Title: Drosophila melanogaster ArfGAP with SH3 domain, ANK repeat and PH domain-containing protein (Asap)

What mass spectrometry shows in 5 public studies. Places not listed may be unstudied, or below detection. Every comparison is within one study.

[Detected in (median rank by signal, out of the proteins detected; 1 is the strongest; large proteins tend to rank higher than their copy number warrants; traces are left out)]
head; no. 2500 of 5800 (2 studies, 2000 to 2900)
S2R+ cells; no. 2800 of 4200 (1 study)
prepupa; no. 4500 of 6900 (1 study)

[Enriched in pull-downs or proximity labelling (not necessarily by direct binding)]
MIM-Emerald pull-down vs yw control pull-down [anti-GFP pull-downs from salivary glands of third instar Drosophila melanogaster larvae]: 4.7-fold (n=4)